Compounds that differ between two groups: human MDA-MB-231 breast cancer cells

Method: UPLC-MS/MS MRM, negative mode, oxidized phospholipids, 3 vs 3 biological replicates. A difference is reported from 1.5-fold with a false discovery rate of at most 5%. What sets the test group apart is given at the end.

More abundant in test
PE 16:0/22:4;O3 (tentative): 7.7x, 3/3 agree; PE 16:0/20:4;O3: 6.4x, 3/3 agree; PE 18:1/20:4;O3: 5.9x, 3/3 agree; PE 18:0/20:4;O3: 5.5x, 3/3 agree; PE 18:0/22:4;O3 (tentative): 4.6x, 3/3 agree; PI 18:0/22:4;O2 (tentative): 4.4x, 3/3 agree; PC 18:0/20:4;O3: 4.4x, 3/3 agree; PC 16:0/20:4;O3: 4.2x, 3/3 agree; PI 18:0/22:4;O3 (tentative): 3.8x, 3/3 agree; PI 18:0/20:4;O3: 3.8x, 3/3 agree; PI 18:1/20:4;O3: 3.3x, 3/3 agree; PE 18:0/22:4;O2 (tentative): 3x, 3/3 agree; PE 18:1/20:4;O: 2.7x, 3/3 agree; PI 18:0/20:4;O: 2.7x, 3/3 agree; PI 18:1/20:4;O: 2.2x, 3/3 agree; PI 18:0/20:4;O2: 2.1x, 3/3 agree; PE 18:1/20:4;O2: 2x, 3/3 agree; PC 18:0/20:4;O: 1.9x, 3/3 agree; PE 18:0/20:4;O2: 1.9x, 3/3 agree.

What differed: 1 µM RSL3 vs DMSO, 2 h, in control shRNA cells. MDA-MB-231 breast cancer cells stably carrying a non-targeting control shRNA, the reference line for a ZEB1 knockdown, were treated with the GPX4 inhibitor RSL3 or DMSO for 2 hours. ZEB1 is an EMT transcription factor that raises the proportion of polyunsaturated fatty acids in phospholipids, which favours their peroxidation when GPX4 is blocked. Oxidized PE, PC and PI species with 20:4 or 22:4 chains were measured.

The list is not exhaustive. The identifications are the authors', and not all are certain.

Triply oxygenated PE species rise most, with oxidized PC and PI species also increased. In matched ZEB1-knockdown cells the levels of these oxidized species sit well below those in the control-shRNA line, whether treated or not.